HIST2H2BE Histone H2B in Bos taurus

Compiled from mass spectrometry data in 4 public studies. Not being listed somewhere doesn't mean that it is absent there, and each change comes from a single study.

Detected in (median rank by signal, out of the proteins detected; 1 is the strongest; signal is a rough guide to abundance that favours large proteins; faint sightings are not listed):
MDBK cells	rank 28 of 3100 (1 study)
MDBK cells (Bos taurus with Caprine alphaherpesvirus 1)	rank 29 of 3100 (1 study)
anterior pituitary	rank 130 of 3800 (1 study)
testis	rank 230 of 4400 (1 study)
endometrial epithelial cells	rank 680 of 1700 (1 study)